Cysteine and histidine-rich domain-containing protein 1 (CHORDC1), Gallus gallus [Q5ZML4]

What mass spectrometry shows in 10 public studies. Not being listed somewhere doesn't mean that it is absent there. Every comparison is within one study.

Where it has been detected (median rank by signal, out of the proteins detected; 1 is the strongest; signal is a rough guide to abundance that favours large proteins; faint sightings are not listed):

bursa of Fabricius (Gallus gallus with Reticuloendotheliosis virus): rank 970 of 5600 (1 study)
DT40 cells: rank 1000 of 5100 (2 studies, 750 to 1300)
DF-1 cells: rank 990 of 2800 (1 study)
DF-1 cells (Gallus gallus with Infectious bursal disease virus): rank 1000 of 2900 (1 study)
midbrain: rank 1600 of 5800 (1 study)
egg tooth: rank 900 of 1400 (1 study)
chondrogenic micromass culture: rank 2100 of 5900 (1 study)
liver: rank 3200 of 5300 (1 study)
brain: rank 3400 of 6300 (1 study)

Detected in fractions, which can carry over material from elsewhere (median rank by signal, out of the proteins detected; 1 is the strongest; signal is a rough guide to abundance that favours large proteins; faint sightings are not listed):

DT40 cells, chromatin: rank 1400 of 5700 (1 study)

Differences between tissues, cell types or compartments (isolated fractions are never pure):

Gallus gallus embryo cells; migrasomes (collagen) vs cell body: 1.5-fold lower (n=3)
Gallus gallus embryo cells; migrasomes (trypsin) vs cell body: 1.5-fold lower (n=2)